AHSG – Alpha-2-HS-glycoprotein in Canis lupus

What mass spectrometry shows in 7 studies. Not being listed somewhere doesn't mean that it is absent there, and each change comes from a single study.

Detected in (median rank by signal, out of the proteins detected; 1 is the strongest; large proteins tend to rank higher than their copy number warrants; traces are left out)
• cerebrospinal fluid [rank 19 of 1000 (1 study)]
• blood plasma [rank 11 of 220 (1 study)]
• bone [rank 40 of 110 (1 study)]
• mammary tumor [rank 380 of 2000 (1 study)]

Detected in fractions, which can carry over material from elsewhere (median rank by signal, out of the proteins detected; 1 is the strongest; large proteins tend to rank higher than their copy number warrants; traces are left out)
• cerebrospinal fluid, depleted of abundant proteins [rank 21 of 1100 (1 study)]
• cerebrospinal fluid, extracellular vesicles [rank 36 of 670 (2 studies, 14 to 58)]
• blood serum, depleted of abundant proteins [rank 38 of 370 (1 study)]
• cerebrospinal fluid, SEC fraction 5 [rank 84 of 1200 (1 study)]
• cerebrospinal fluid, SEC fraction 4 [rank 87 of 1100 (1 study)]
• distal colon, mucus [rank 230 of 3600 (1 study)]
• proximal colon, mucus [rank 300 of 3200 (1 study)]
• cecum, mucus [rank 300 of 2700 (1 study)]
• duodenum, mucus [rank 380 of 3300 (1 study)]
• ileum, mucus [rank 490 of 3100 (1 study)]
• jejunum, mucus [rank 700 of 3500 (1 study)]

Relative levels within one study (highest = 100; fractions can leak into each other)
• fractions of cerebrospinal fluid: whole 100, depleted of abundant proteins 63, SEC fraction 4 19, extracellular vesicles 19, down to SEC fraction 5 10

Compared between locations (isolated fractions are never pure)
• SEC fraction 3 (EV-enriched) vs intact CSF — pooled cerebrospinal fluid from dogs — 5.3x lower (n=3)